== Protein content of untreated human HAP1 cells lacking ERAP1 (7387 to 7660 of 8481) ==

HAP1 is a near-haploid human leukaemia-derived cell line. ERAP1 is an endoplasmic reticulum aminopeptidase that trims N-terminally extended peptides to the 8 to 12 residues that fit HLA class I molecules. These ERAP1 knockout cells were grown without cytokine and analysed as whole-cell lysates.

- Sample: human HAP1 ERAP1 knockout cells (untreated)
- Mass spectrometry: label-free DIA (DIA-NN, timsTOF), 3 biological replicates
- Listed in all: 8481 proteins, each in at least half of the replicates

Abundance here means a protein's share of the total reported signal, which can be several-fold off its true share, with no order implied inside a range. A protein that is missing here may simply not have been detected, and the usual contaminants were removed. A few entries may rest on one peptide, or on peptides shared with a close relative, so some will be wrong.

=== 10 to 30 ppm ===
symbol	protein
ABAT	4-aminobutyrate aminotransferase, mitochondrial
ABCD4	Lysosomal cobalamin transporter ABCD4
ABHD5	1-acylglycerol-3-phosphate O-acyltransferase ABHD5
ACTR3B	Actin-related protein 3B
ANAPC11	Anaphase-promoting complex subunit 11
AOC1	Diamine oxidase [copper-containing]
APOBEC3F	DNA dC->dU-editing enzyme APOBEC-3F
AREL1	Apoptosis-resistant E3 ubiquitin protein ligase 1
ASNSD1	Asparagine synthetase domain-containing protein 1
ATF6B	Cyclic AMP-dependent transcription factor ATF-6 beta
ATF7	Cyclic AMP-dependent transcription factor ATF-7
ATP13A2	Polyamine-transporting ATPase 13A2
AXIN1	Axin-1
BBS1	BBSome complex member BBS1
BLOC1S5	Biogenesis of lysosome-related organelles complex 1 subunit 5
BOLA3	BolA-like protein 3
BORCS7	BLOC-1-related complex subunit 7
C16orf87	UPF0547 protein C16orf87
C3	Complement C3
C6orf120	UPF0669 protein C6orf120
CAVIN1	Caveolae-associated protein 1
CCDC71L	Coiled-coil domain-containing protein 71L
CCDC85B	Coiled-coil domain-containing protein 85B
CCNQ	Cyclin-Q
CDC37L1	Hsp90 co-chaperone Cdc37-like 1
CDH1	Cadherin-1
CDK10	Cyclin-dependent kinase 10
CDKN1C	Cyclin-dependent kinase inhibitor 1C
CELSR1	Cadherin EGF LAG seven-pass G-type receptor 1
CENPK	Centromere protein K
CEP120	Centrosomal protein of 120 kDa
CEP95	Centrosomal protein of 95 kDa
CERCAM	Inactive glycosyltransferase 25 family member 3
CGNL1	Cingulin-like protein 1
CHCHD7	Coiled-coil-helix-coiled-coil-helix domain-containing protein 7
CHD6	Chromodomain-helicase-DNA-binding protein 6
CLCN6	H(+)/Cl(-) exchange transporter 6
CLSTN1	Calsyntenin-1
CLYBL	Citramalyl-CoA lyase, mitochondrial
CNIH1	Protein cornichon homolog 1
CNNM2	Metal transporter CNNM2
CNTROB	Centrobin
COL1A1	Collagen alpha-1(I) chain
CPS1	Carbamoyl-phosphate synthase [ammonia], mitochondrial
CRYBG3	Very large A-kinase anchor protein
CYBA	Cytochrome b-245 light chain
DCBLD2	Discoidin, CUB and LCCL domain-containing protein 2
DENND2B	DENN domain-containing protein 2B
DENND5A	DENN domain-containing protein 5A
DGAT1	Diacylglycerol O-acyltransferase 1
DGKH	Diacylglycerol kinase eta
DLX6	Homeobox protein DLX-6
DNAJB5	DnaJ homolog subfamily B member 5
DNLZ	DNL-type zinc finger protein
DOP1A	Protein DOP1A
DPF1	Zinc finger protein neuro-d4
DR1	Protein Dr1
DYNLL2	Dynein light chain 2, cytoplasmic
DYNLT2B	Dynein light chain Tctex-type protein 2B
E4F1	Transcription factor E4F1
EDEM2	ER degradation-enhancing alpha-mannosidase-like protein 2
EEIG2	EEIG family member 2
EFCAB14	EF-hand calcium-binding domain-containing protein 14
EFNA5	Ephrin-A5
EIF5A2	Eukaryotic translation initiation factor 5A-2
F13A1	Coagulation factor XIII A chain
F8A1	40-kDa huntingtin-associated protein
FAM107B	Protein FAM107B
FAM110B	Protein FAM110B
FAM135A	Protein FAM135A
FAM193B	Protein FAM193B
FAM3A	Protein FAM3A
FAM89A	Protein FAM89A
FANCE	Fanconi anemia group E protein
FANCF	Fanconi anemia group F protein
FGD4	FYVE, RhoGEF and PH domain-containing protein 4
FXYD6	FXYD domain-containing ion transport regulator 6
FYN	Tyrosine-protein kinase Fyn
GALNS	N-acetylgalactosamine-6-sulfatase
GASK1B	Golgi-associated kinase 1B
GEMIN7	Gem-associated protein 7
GPM6B	Neuronal membrane glycoprotein M6-b
GREB1L	GREB1-like protein
GSTM4	Glutathione S-transferase Mu 4
GTF3A	Transcription factor IIIA
HEMK2	Methyltransferase HEMK2
HMGXB4	HMG domain-containing protein 4
HOOK1	Protein Hook homolog 1
HOOK2	Protein Hook homolog 2
HOXA11	Homeobox protein Hox-A11
IFITM1	Interferon-induced transmembrane protein 1
IFRD1	Interferon-related developmental regulator 1
IFT52	Intraflagellar transport protein 52 homolog
IFT57	Intraflagellar transport protein 57 homolog
IFT80	Intraflagellar transport protein 80 homolog
IGFBPL1	Insulin-like growth factor-binding protein-like 1
IGLL5	Immunoglobulin lambda-like polypeptide 5
IL10RB	Interleukin-10 receptor subunit beta
INA	Alpha-internexin
INO80B	INO80 complex subunit B
INPP5E	Phosphatidylinositol polyphosphate 5-phosphatase type IV
IRF2	Interferon regulatory factor 2
ITGA7	Integrin alpha-7
ITGB4	Integrin beta-4
ITPRIP	Inositol 1,4,5-trisphosphate receptor-interacting protein
JMJD1C	Probable JmjC domain-containing histone demethylation protein 2C
KCTD18	BTB/POZ domain-containing protein KCTD18
KCTD21	BTB/POZ domain-containing protein KCTD21
KIAA1549	UPF0606 protein KIAA1549
KIAA1586	E3 SUMO-protein ligase KIAA1586
KISS1R	KiSS-1 receptor
LDAF1	Lipid droplet assembly factor 1
LGALS7	Galectin-7
LPCAT2	Lysophosphatidylcholine acyltransferase 2
LPCAT4	Lysophospholipid acyltransferase LPCAT4
LPIN2	Phosphatidate phosphatase LPIN2
LRFN1	Leucine-rich repeat and fibronectin type III domain-containing protein 1
LRRC58	Leucine-rich repeat-containing protein 58
LRRCC1	Leucine-rich repeat and coiled-coil domain-containing protein 1
LRRN1	Leucine-rich repeat neuronal protein 1
MAGEE1	Melanoma-associated antigen E1
MAML1	Mastermind-like protein 1
MAN2A2	Alpha-mannosidase 2x
MAPK8IP3	C-Jun-amino-terminal kinase-interacting protein 3
MCOLN1	Mucolipin-1
MEF2C	Myocyte-specific enhancer factor 2C
MELTF	Melanotransferrin
MFSD1	Lysosomal dipeptide transporter MFSD1
MKRN1	E3 ubiquitin-protein ligase makorin-1
MNX1	Motor neuron and pancreas homeobox protein 1
MTIF3	Translation initiation factor IF-3, mitochondrial
MTMR7	Phosphatidylinositol-3-phosphate phosphatase MTMR7
MXRA7	Matrix-remodeling-associated protein 7
MYO5C	Unconventional myosin-Vc
NAV3	Neuron navigator 3
NCEH1	Neutral cholesterol ester hydrolase 1
NDST1	Bifunctional heparan sulfate N-deacetylase/N-sulfotransferase 1
NDUFB1	NADH dehydrogenase [ubiquinone] 1 beta subcomplex subunit 1
NEIL1	Endonuclease 8-like 1
NEU3	Sialidase-3
NFKBIE	NF-kappa-B inhibitor epsilon
NFKBIL1	NF-kappa-B inhibitor-like protein 1
PANK1	Pantothenate kinase 1
PCGF3	Polycomb group RING finger protein 3
PDPN	Podoplanin
PHLPP2	PH domain leucine-rich repeat-containing protein phosphatase 2
PIAS3	E3 SUMO-protein ligase PIAS3
PIGQ	Phosphatidylinositol N-acetylglucosaminyltransferase subunit Q
PKD2	Polycystin-2
PLXND1	Plexin-D1
POLL	DNA polymerase lambda
POP5	Ribonuclease P/MRP protein subunit POP5
PRAMEF15/PRAMEF9	PRAME family member 15
PRKAB2	5'-AMP-activated protein kinase subunit beta-2
PRR3	Proline-rich protein 3
PTCD2	Pentatricopeptide repeat-containing protein 2, mitochondrial
PTOV1	Prostate tumor-overexpressed gene 1 protein
PTS	6-pyruvoyl tetrahydrobiopterin synthase
RASSF2	Ras association domain-containing protein 2
RCBTB1	RCC1 and BTB domain-containing protein 1
RESF1	Retroelement silencing factor 1
RIC8B	Chaperone Ric-8B
RILPL2	RILP-like protein 2
RNF146	E3 ubiquitin-protein ligase RNF146
RNF216	E3 ubiquitin-protein ligase RNF216
RPS6KC1	Ribosomal protein S6 kinase delta-1
S100A14	Protein S100-A14
S100A9	Protein S100-A9
SCMH1	Polycomb protein SCMH1
SDC4	Syndecan-4
SEMA4B	Semaphorin-4B
SEMA4F	Semaphorin-4F
SESN1	Sestrin-1
SHROOM4	Protein Shroom4
SLC25A39	Mitochondrial glutathione transporter SLC25A39
SLC29A2	Equilibrative nucleoside transporter 2
SLC29A3	Equilibrative nucleoside transporter 3
SLC30A3	Probable proton-coupled zinc antiporter SLC30A3
SLC39A3	Zinc transporter ZIP3
SLC39A7	Zinc transporter SLC39A7
SLC5A3	Sodium/myo-inositol cotransporter
SLX4	Structure-specific endonuclease subunit SLX4
SMC1B	Structural maintenance of chromosomes protein 1B
SMUG1	Single-strand selective monofunctional uracil DNA glycosylase
SOCS6	Suppressor of cytokine signaling 6
SOX13	Transcription factor SOX-13
SPAG1	Sperm-associated antigen 1
SPINT2	Kunitz-type protease inhibitor 2
ST3GAL4	CMP-N-acetylneuraminate-beta-galactosamide-alpha-2,3-sialyltransferase 4
STIL	SCL-interrupting locus protein
STN1	CST complex subunit STN1
STON2	Stonin-2
SYVN1	E3 ubiquitin-protein ligase synoviolin
TATDN2	3'-5' RNA nuclease TATDN2
TBCCD1	TBCC domain-containing protein 1
TCEA2	Transcription elongation factor A protein 2
TCP11L1	T-complex protein 11-like protein 1
THRA	Thyroid hormone receptor alpha
TMEM135	Transmembrane protein 135
TMT1B	Thiol S-methyltransferase TMT1B
TNFAIP8L1	Tumor necrosis factor alpha-induced protein 8-like protein 1
TP73	Tumor protein p73
TRADD	Tumor necrosis factor receptor type 1-associated DEATH domain protein
TRIM13	E3 ubiquitin-protein ligase TRIM13
TRIM71	E3 ubiquitin-protein ligase TRIM71
TRMT44	Probable tRNA (uracil-O(2)-)-methyltransferase
TTC7A	Tetratricopeptide repeat protein 7A
UBE2Q2	Ubiquitin-conjugating enzyme E2 Q2
UCK1	Uridine-cytidine kinase 1
UQCC5	Ubiquinol-cytochrome c reductase complex assembly factor 5
USP6NL	USP6 N-terminal-like protein
VHL	von Hippel-Lindau disease tumor suppressor
WDFY2	WD repeat and FYVE domain-containing protein 2
WHR1	Winged helix repair factor 1
WWP1	NEDD4-like E3 ubiquitin-protein ligase WWP1
XK	Endoplasmic reticulum membrane adapter protein XK
YDJC	Carbohydrate deacetylase
ZDHHC12	Palmitoyltransferase ZDHHC12
ZDHHC20	Palmitoyltransferase ZDHHC20
ZFHX4	Zinc finger homeobox protein 4
ZNF100	Zinc finger protein 100
ZNF114	Zinc finger protein 114
ZNF131	Zinc finger protein 131
ZNF3	Zinc finger protein 3
ZNF316	Zinc finger protein 316
ZNF646	Zinc finger protein 646
ZNF654	Zinc finger protein 654
ZNF664	Zinc finger protein 664

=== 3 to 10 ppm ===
symbol	protein
ACBD7	Acyl-CoA-binding domain-containing protein 7
ADAMTS2	A disintegrin and metalloproteinase with thrombospondin motifs 2
AMOTL2	Angiomotin-like protein 2
ATP2B2	Plasma membrane calcium-transporting ATPase 2
ATP7B	Copper-transporting ATPase 2
BRI3	Membrane protein BRI3
CABLES2	CDK5 and ABL1 enzyme substrate 2
CCDC127	Coiled-coil domain-containing protein 127
CDC42EP3	Cdc42 effector protein 3
CHST7	Carbohydrate sulfotransferase 7
DIXDC1	Dixin
EGFL7	Epidermal growth factor-like protein 7
FBXL12	F-box/LRR-repeat protein 12
GGACT	Gamma-glutamylaminecyclotransferase
HMX3	Homeobox protein HMX3
KCTD2	BTB/POZ domain-containing protein KCTD2
LMO3	LIM domain only protein 3
LRP10	Low-density lipoprotein receptor-related protein 10
LRR1	Leucine-rich repeat protein 1
LSM5	U6 snRNA-associated Sm-like protein LSm5
MPLKIP	M-phase-specific PLK1-interacting protein
MRNIP	MRN complex-interacting protein
PABIR1	PPP2R1A-PPP2R2A-interacting phosphatase regulator 1
PCGF1	Polycomb group RING finger protein 1
PFKFB2	6-phosphofructo-2-kinase/fructose-2,6-bisphosphatase 2
PLPP1	Phospholipid phosphatase 1
PPP1R13B	Apoptosis-stimulating of p53 protein 1
PXYLP1	2-phosphoxylose phosphatase 1
RAP1GAP	Rap1 GTPase-activating protein 1
RFXANK	DNA-binding protein RFXANK
SKIL	Ski-like protein
SLC2A8	Solute carrier family 2, facilitated glucose transporter member 8
SLC30A5	Proton-coupled zinc antiporter SLC30A5
SLC35D2	Nucleotide sugar transporter SLC35D2
STMN3	Stathmin-3
STRIP2	Striatin-interacting protein 2
TBC1D31	TBC1 domain family member 31
TEAD4	Transcriptional enhancer factor TEF-3
TIGD1	Tigger transposable element-derived protein 1
TTBK2	Tau-tubulin kinase 2
UBL3	Ubiquitin-like protein 3
VAMP4	Vesicle-associated membrane protein 4
WDR17	WD repeat-containing protein 17
ZGRF1	5'-3' DNA helicase ZGRF1
ZNF142	Zinc finger protein 142
ZNF689	Zinc finger protein 689